**COMM domain-containing protein 2 (Commd2) in Mus musculus**

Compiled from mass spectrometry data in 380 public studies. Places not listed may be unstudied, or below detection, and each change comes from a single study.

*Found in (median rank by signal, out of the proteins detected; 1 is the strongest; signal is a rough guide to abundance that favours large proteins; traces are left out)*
- Hoxb8 progenitor cells | rank 300 of 4800 (1 study)
- bone marrow neutrophils | rank 320 of 3800 (2 studies, 280 to 370)
- Hoxb8-derived neutrophils | rank 370 of 3900 (1 study)
- marginal zone B cells | rank 660 of 4900 (1 study)
- splenic marginal zone B cells | rank 660 of 4900 (1 study)
- AML cells | rank 740 of 5600 (1 study)
- C2C12 cells | rank 960 of 6100 (2 studies, 740 to 1200)
- splenic red pulp macrophages | rank 1000 of 6400 (1 study)
- midbrain | rank 990 of 5100 (1 study)
- blood progenitor cells | rank 1300 of 8300 (1 study)
- mIMCD3 cells | rank 1200 of 5400 (1 study)
- spinal cord macrophages | rank 1700 of 8400 (1 study)
- alveolar macrophages | rank 1200 of 4000 (1 study)
- bone marrow pro/pre-B cells | rank 1200 of 4200 (1 study)
- peritoneal macrophages | rank 1600 of 6800 (1 study)
- microglia | rank 1500 of 6000 (9 studies, middle half 1400 to 1900)
- hematopoietic progenitor cells | rank 1700 of 6600 (1 study)
- gonadal adipose tissue | rank 1800 of 6400 (1 study)
- small cell lung cancer cells | rank 1700 of 5700 (1 study)
- subcutaneous white adipose tissue | rank 1800 of 6100 (3 studies, 1700 to 2200)
- T cells | rank 2100 of 7400 (1 study)
- subcutaneous adipose tissue | rank 1900 of 6200 (2 studies, 1400 to 2400)
- bone marrow-derived macrophages | rank 1800 of 5600 (8 studies, middle half 1500 to 2200)
- RAW264.7 cells | rank 1800 of 5100 (4 studies, 1500 to 2500)
- visceral adipose tissue | rank 2000 of 6300 (2 studies, 1600 to 2400)
- preosteoclasts | rank 1900 of 5600 (1 study)
- MII oocytes | rank 1800 of 5200 (2 studies, 1500 to 2200)
- nucleus accumbens | rank 1900 of 5400 (1 study)
- pericytes | rank 1800 of 5000 (1 study)
- lung tumor | rank 1900 of 5500 (1 study)
- large intestine | rank 2200 of 7300 (1 study)
- bone marrow | rank 2300 of 7600 (2 studies, 1700 to 2800)
- skin | rank 1900 of 5500 (2 studies, 1500 to 2400)
- lens fiber cells | rank 1300 of 2300 (1 study)
- immortalized macrophages | rank 1900 of 4900 (1 study)
- tendon | rank 1600 of 3600 (1 study)
- BV-2 cells | rank 2100 of 6000 (3 studies, 1500 to 2700)
- colon | rank 2500 of 8200 (4 studies, 1800 to 4100)
- AML12 cells | rank 1800 of 4100 (3 studies, 1300 to 2100)
- immortalized bone marrow-derived macrophages | rank 1900 of 4800 (4 studies, 1700 to 2400)
- late 1-cell embryo | rank 2000 of 5200 (2 studies, 1700 to 2300)
- cortex | rank 2300 of 6700 (1 study)
- Ba/F3 cells | rank 2000 of 4900 (3 studies, 1700 to 2400)
- cultured microglia | rank 2400 of 7000 (1 study)
- Hoxb8-derived macrophages | rank 2000 of 5100 (2 studies, 1600 to 2500)
- dorsal root ganglion macrophages | rank 1200 of 1900 (1 study)
- epididymal white adipose tissue | rank 2100 of 5500 (4 studies, 1900 to 2900)
- GT1-7 cells | rank 1800 of 3700 (1 study)
- iKras PDAC cells | rank 2100 of 5100 (1 study)
- nucleus pulposus | rank 1900 of 4300 (1 study)
- embryonic fibroblasts | rank 2300 of 6400 (18 studies, middle half 2100 to 2800)
- forearm bone | rank 2400 of 6400 (1 study)
- primary neurons | rank 2800 of 9200 (1 study)
- blastocyst | rank 2100 of 5200 (2 studies, 1600 to 2700)
- spinal cord stem cell cultures | rank 2100 of 4900 (1 study)
- liver sinusoidal endothelial cells | rank 2400 of 6500 (1 study)
- kidney glomerulus | rank 2800 of 8800 (1 study)
- oocytes | rank 2100 of 4700 (2 studies, 1700 to 2500)
- neuroblastoma tumor | rank 2700 of 8200 (2 studies, 1800 to 3700)
- J774A.1 cells | rank 2400 of 5900 (1 study)
- stomach | rank 2700 of 7700 (3 studies, 2400 to 4300)
- adipose tissue | rank 2500 of 6500 (1 study)
- C2C12 myotubes | rank 1900 of 3800 (3 studies, 1000 to 3400)
- kidney | rank 2500 of 6300 (14 studies, middle half 2000 to 2800)
- MH22a cells | rank 2500 of 6300 (1 study)
- IMG microglial cells | rank 2800 of 7700 (2 studies, 2500 to 3100)
- colon (Mus musculus with Citrobacter rodentium) | rank 2200 of 4700 (1 study)
- hippocampal neurons | rank 2800 of 7300 (2 studies, 2300 to 3200)
- glomerulus | rank 2600 of 6300 (3 studies, 2100 to 5000)
- spleen | rank 2800 of 7500 (9 studies, middle half 2400 to 3000)
- tenocytes | rank 2600 of 6200 (1 study)
- pancreatic ductal adenocarcinoma xenograft (Homo sapiens with Mus musculus) | rank 1700 of 2800 (1 study)
- macrophages | rank 2400 of 5500 (2 studies, 1900 to 3000)
- mammary tumor cells | rank 1700 of 2800 (2 studies)
- peripheral nerve | rank 1800 of 2900 (1 study)
- gonadal white adipocytes | rank 2900 of 7600 (1 study)
- BMA3.1A7 cells | rank 2500 of 5500 (1 study)
- femur | rank 2600 of 6200 (1 study)
- CD8+ T cells | rank 2700 of 6800 (10 studies, middle half 2400 to 3600)
- late 2-cell embryo | rank 2400 of 5200 (2 studies, 2100 to 2800)
- inhibitory forebrain neurons | rank 2100 of 3800 (1 study)
- pancreas | rank 2900 of 7400 (2 studies, 2800 to 3000)
- pelvis | rank 2600 of 6100 (1 study)
- CD4+ T cells | rank 2800 of 7100 (7 studies, 2200 to 4800)
- bone marrow monocytes | rank 2200 of 4100 (1 study)
- lung | rank 2700 of 6500 (12 studies, middle half 2100 to 3400)
- paw skin | rank 2800 of 6900 (2 studies, 2800 to 2900)
- mast cells | rank 2800 of 6600 (1 study)
- forebrain excitatory neurons | rank 2400 of 4700 (1 study)
- ovary | rank 3100 of 7900 (1 study)
- pancreatic epithelial cells | rank 2500 of 5400 (1 study)
- thymus | rank 3100 of 7900 (2 studies, 2900 to 3200)
- Neuro-2a cells | rank 3000 of 7200 (2 studies)
- somites | rank 3000 of 7500 (1 study)
- embryonic cerebral cortex | rank 2800 of 6200 (2 studies, 2500 to 3000)
- colon epithelial cells | rank 2400 of 4700 (1 study)
- cardiac outflow tract | rank 2800 of 6200 (1 study)
- pluripotent stem cells | rank 3000 of 7000 (1 study)
- liver | rank 2600 of 5400 (54 studies, middle half 2200 to 3100)
- γδT17 cells | rank 2800 of 6100 (1 study)
- spinal cord | rank 2600 of 5400 (2 studies, 2400 to 2800)
- skeletal muscle | rank 2900 of 6500 (3 studies, 2200 to 3000)
- muscle stem cells | rank 3000 of 6900 (1 study)
- T-cell blasts | rank 2300 of 4100 (1 study)
- primary myoblasts | rank 2800 of 6000 (1 study)
- anterior presomitic mesoderm | rank 3200 of 7500 (1 study)
- cardiomyocytes | rank 2800 of 5800 (2 studies, 2700 to 2900)
- fibroblasts | rank 3200 of 7900 (1 study)
- granulosa cells | rank 2100 of 3200 (1 study)
- activated B cells | rank 3200 of 7800 (2 studies, 2700 to 3800)
- lens | rank 2000 of 3100 (2 studies, 2000 to 2100)
- glomeruli | rank 3700 of 9700 (1 study)
- brown adipose tissue | rank 2900 of 6000 (4 studies, 2600 to 3300)
- NIH-3T3 cells | rank 2600 of 4900 (5 studies, 2100 to 3300)
- calvaria | rank 2500 of 4600 (1 study)
- N9 microglia | rank 3000 of 6300 (1 study)
- cytotoxic T cells | rank 3100 of 6600 (5 studies, 2500 to 3300)
- mini-oocytes | rank 3000 of 6000 (1 study)
- brain | rank 3100 of 6600 (21 studies, middle half 2600 to 3900)
- pancreatic cancer cells | rank 3200 of 7100 (1 study)
- Hepa 1-6 cells | rank 3000 of 6100 (2 studies, 2800 to 3200)
- spleen T cells | rank 2200 of 3300 (1 study)
- hippocampus | rank 3100 of 6500 (15 studies, middle half 2600 to 3600)
- pancreatic cancer organoids | rank 2800 of 5100 (1 study)
- muscle-tendon junction | rank 2300 of 3400 (1 study)
- naive CD4+ T cells | rank 2200 of 3100 (1 study)
- lung neutrophils | rank 2400 of 3800 (1 study)
- aorta | rank 2700 of 4600 (2 studies, 2300 to 3000)
- heart | rank 2700 of 4900 (12 studies, middle half 2600 to 3000)
- kidney tubules | rank 3100 of 6100 (2 studies, 3000 to 3200)
- cerebellum | rank 3200 of 6500 (4 studies, 2600 to 4300)
- MEF cells | rank 2900 of 5100 (1 study)
- skin fibroblasts | rank 2900 of 5400 (1 study)
- sciatic nerve | rank 3400 of 7000 (3 studies, 3300 to 4100)
- lung adenocarcinoma cells | rank 3000 of 5500 (1 study)
- hippocampal CA pyramidal cell layer | rank 2500 of 3800 (1 study)
- Th17 cells | rank 3200 of 6000 (1 study)
- embryonic stem cells | rank 3100 of 5700 (7 studies, 2600 to 4200)
- reprogrammed hepatocytes | rank 2500 of 3800 (1 study)
- pancreatic islets | rank 3500 of 7200 (4 studies, 2200 to 4600)
- alveolar type 2 cells | rank 2500 of 3700 (1 study)
- full-grown oocytes | rank 2700 of 4200 (1 study)
- bone marrow inflammatory monocytes | rank 3300 of 6700 (1 study)
- MIN6 cells | rank 3100 of 5600 (2 studies, 1800 to 4400)
- spermatocytes | rank 3400 of 7000 (1 study)
- kidney medullary cells | rank 2700 of 4200 (1 study)
- heart left ventricle | rank 2900 of 5000 (1 study)
- bEnd.3 cells | rank 3000 of 5300 (2 studies, 2800 to 3300)
- proximal colon | rank 3200 of 5900 (1 study)
- LM3 cells | rank 3200 of 5800 (1 study)
- cerebral cortex | rank 3500 of 7100 (4 studies, 2800 to 4400)
- CLU177 cells | rank 2700 of 4100 (1 study)
- hypothalamus | rank 3300 of 6300 (5 studies, 1600 to 4700)
- posterior presomitic mesoderm | rank 3600 of 7400 (1 study)
- podocytes | rank 3700 of 7400 (1 study)
- embryo | rank 3100 of 5400 (2 studies, 2300 to 4000)
- soleus muscle | rank 3000 of 4900 (4 studies, 2400 to 3300)
- sublingual gland | rank 2700 of 3900 (1 study)
- spinal cord neural stem cells | rank 3200 of 5400 (1 study)
- distal colon | rank 3400 of 6000 (1 study)
- retina | rank 3600 of 6700 (4 studies, 2600 to 4300)
- intestine | rank 3800 of 7800 (2 studies, 3100 to 4600)
- cortical cultures | rank 2800 of 4200 (1 study)
- quadriceps muscle | rank 3000 of 4700 (2 studies, 2400 to 3600)
- brain endothelial cells | rank 3700 of 7200 (1 study)
- peritoneal mast cells | rank 3000 of 4700 (1 study)
- astrocytes | rank 3600 of 6800 (2 studies, 3600 to 3700)
- testis | rank 3900 of 7800 (4 studies, 3000 to 5000)
- MutuDC cells | rank 3600 of 6400 (1 study)
- thalamus | rank 4200 of 8800 (1 study)
- spermatogonia | rank 3900 of 7300 (1 study)
- cortical astrocytes | rank 3700 of 6500 (1 study)
- B cells | rank 3600 of 6000 (1 study)
- ileum | rank 3600 of 6100 (1 study)
- CGR8 cells | rank 3600 of 6000 (1 study)
- prefrontal cortex | rank 3500 of 5700 (2 studies, 3200 to 3800)
- striatum | rank 3800 of 6500 (5 studies, 1000 to 5300)
- calvarial osteoblasts | rank 3300 of 4800 (1 study)
- dorsal root ganglion | rank 4500 of 8800 (2 studies, 4100 to 4800)
- hepatocytes | rank 3900 of 6600 (3 studies, 1200 to 4100)
- peritoneal exudate cells | rank 3300 of 4700 (1 study)
- right atrium | rank 3600 of 5500 (1 study)
- left atrium | rank 3600 of 5500 (1 study)
- spleen B cells | rank 3800 of 5900 (2 studies, 3500 to 4100)
- cortical neurons | rank 4000 of 6500 (4 studies, 2100 to 4800)
- NSC-34 cells | rank 4100 of 6300 (1 study)
- lymph node T cells | rank 4300 of 7000 (1 study)
- Th2 cells | rank 4400 of 7200 (2 studies, 4300 to 4400)
- round spermatids | rank 4400 of 7000 (1 study)
- small intestine | rank 4100 of 6000 (2 studies, 3500 to 4700)
- thoracic aorta | rank 4900 of 7900 (1 study)
- lung fibroblasts | rank 4600 of 7100 (1 study)
- forebrain | rank 4900 of 7600 (1 study)
- B16-F10 cells | rank 4900 of 7400 (1 study)
- hepatoma cells | rank 5600 of 8600 (1 study)

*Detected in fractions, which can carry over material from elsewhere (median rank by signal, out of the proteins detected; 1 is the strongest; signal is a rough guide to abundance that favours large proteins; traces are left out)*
- C2C12 cells, cytoplasm | rank 1200 of 6900 (1 study)
- small intestinal epithelial cells, cytosol | rank 1000 of 4900 (1 study)
- kidney, nuclear extract | rank 1800 of 7200 (1 study)
- bone marrow, cytoplasm | rank 2000 of 7300 (1 study)
- brain microvessels, microvascular fragments | rank 2400 of 9100 (1 study)
- bone marrow, membranes | rank 2300 of 8500 (1 study)

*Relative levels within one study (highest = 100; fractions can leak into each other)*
- MII oocytes 100, blastocyst 91, late 1-cell embryo 90, 4-cell embryo 73, down to 8-cell embryo 47
- liver 100, kidney 87, brain 56
- gonadal adipose tissue 100, subcutaneous white adipose tissue 96, spleen 93, kidney 91, down to skeletal muscle 32
- fractions of 4T1 cells: large extracellular vesicles 100, 2800 g pellet 86, blebbisomes 78, small extracellular vesicles 49, down to motile vesicles 17

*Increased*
- activated vs naive, in primary B cells from mouse lymph nodes: 1.7-fold (n=3)
- mTOR inhibitor (5 days) vs normal E4.5, in single pre-implantation mouse embryos: 1.6-fold (n=4)
- germ-free vs conventional microbiota, in cecum of adult female C57BL/6J mice: 2.5-fold (n=7)
- 96 h vs 0 h, in mouse embryonic stem cell-derived gastruloids: 1.8-fold (n=3)
- 120 h vs 0 h, in mouse embryonic stem cell-derived gastruloids: 2-fold (n=3)
- Apc/Smad4 intestinal cancer cachexia vs wild-type littermates, females, in liver of C57BL/6N-background mice: 1.7-fold (n=2)
- Apc/Smad4 intestinal cancer cachexia vs wild-type littermates, males, in liver of C57BL/6N-background mice: 1.9-fold (n=2)

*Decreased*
- wild-type C. rodentium-attached cells (6 dpi) vs uninfected, in EpCAM+ colonic epithelial cells sorted from distal colon of C57BL/6 mice: 1.7-fold (n=3)
- CRM12 C. rodentium-attached cells (6 dpi) vs uninfected, in EpCAM+ colonic epithelial cells sorted from distal colon of C57BL/6 mice: 1.7-fold (n=3)
- CYLD-deficient vs wild-type, day 3 of reprogramming, in mouse embryonic fibroblasts and early iPSC colonies during reprogramming with Yamanaka factors: 1.9-fold (n=3)
- CYLD-deficient vs wild-type, day 4 of reprogramming, in mouse embryonic fibroblasts and early iPSC colonies during reprogramming with Yamanaka factors: 1.7-fold (n=3)
- 48 h of epiblast-like cell induction vs untreated, in mouse embryonic stem cells (E14TG2a) differentiated towards epiblast-like cells: 1.9-fold (n=4)
- 72 h of epiblast-like cell induction vs untreated, in mouse embryonic stem cells (E14TG2a) differentiated towards epiblast-like cells: 1.9-fold (n=4)
- epiblast-like stem cells (72 h) vs 2iL ground state, in mouse E14Tg2a embryonic stem cells: quantified only in 2iL ground state (n=3)
- 2iL to serum/LIF for 3 days vs 2iL, in mouse E14Tg2a embryonic stem cells: quantified only in 2iL ground state (n=3)
- Barth syndrome model vs wild type, both given solvent, in heart tissue of mice: 1.9-fold (n=3)
- IL-4 and IL-33 vs untreated, in cultured primary mouse mast cells: 1.7-fold (n=4)
- ERK inhibitor (24 h) vs DMSO, in primary myoblasts isolated from mouse gastrocnemius muscle and expanded in culture: quantified only in DMSO control (n=3)

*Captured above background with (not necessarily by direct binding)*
- Advillin-Cre TurboID vs Cre-negative control, both given biotin water, in streptavidin pull-downs from L3-L5 dorsal root ganglia of adult mice fed biotin water: 5.7-fold (n=8)

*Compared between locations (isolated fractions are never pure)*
- MoVes vs large EVs, in extracellular vesicles from mouse 4T1 breast cancer cells: 6.8-fold lower (n=3)
- dorsal spinal cord vs dorsal root ganglia, in Mus musculus: 1.6-fold higher (n=6)
- kidney vs brain, in Mus musculus: 1.5-fold higher (n=2)
- kidney vs liver, ZT4, in Mus musculus nuclear extract: 1.7-fold higher (n=3)
- liver vs brain, in Mus musculus: 1.8-fold higher (n=2)
- exosomes vs parental cell lysate, in Mus musculus T-cell blasts: 5-fold higher (n=3)
- exosomes vs parental cell lysate, in Mus musculus T-cell blasts: 3.5-fold higher (n=3)
- tendon vs central muscle, in soleus muscle of mice, dissected into parts: 2.3-fold higher (n=4)